SAUSA300_0767 Uncharacterized protein in Staphylococcus aureus

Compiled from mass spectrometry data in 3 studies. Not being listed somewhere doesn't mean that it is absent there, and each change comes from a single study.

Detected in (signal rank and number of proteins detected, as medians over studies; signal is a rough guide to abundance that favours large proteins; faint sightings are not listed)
  cultured cells — no. 990 of 1900 (1 study)

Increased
  6 h vs 3 h of growth, in cells of Staphylococcus aureus USA300 LAC grown in TSB: 1.6-fold (n=4)
  16 h vs 3 h of growth, in secreted proteins from Staphylococcus aureus USA300 LAC cultures grown in TSB: 2.9-fold (n=4)
  growth in milk vs growth on bovine serum, in Staphylococcus aureus JE2 (MRSA) cultures grown on agar: 20-fold (n=5)

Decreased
  500 µM 2,2-dipyridyl (6 h) vs untreated, in Staphylococcus aureus USA300 LAC wild-type cells grown in TSB: 1.9-fold (n=3)
  growth on bovine serum vs growth on BHI, in Staphylococcus aureus JE2 (MRSA) cultures grown on agar: 13-fold (n=5)